## At5g61220 ((thale cress) hypothetical protein) in Arabidopsis thaliana [AT5G61220]

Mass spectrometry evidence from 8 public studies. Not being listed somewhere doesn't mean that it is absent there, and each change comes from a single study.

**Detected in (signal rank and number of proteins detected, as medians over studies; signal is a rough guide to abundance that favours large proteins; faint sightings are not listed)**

- cultured cells [#740 of 4700 (2 studies, 730 to 760)]
- whole plant [#2300 of 4800 (2 studies, 2100 to 2600)]
- seedling [#3100 of 5400 (4 studies, 2000 to 3900)]

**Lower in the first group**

- nitrogen starvation vs control with nitrogen [Arabidopsis thaliana Col-0 plants]: 1.5-fold (n=4)
- nitrogen starvation vs control with nitrogen, in atg7 knockout [Arabidopsis thaliana plants]: 1.5-fold (n=4)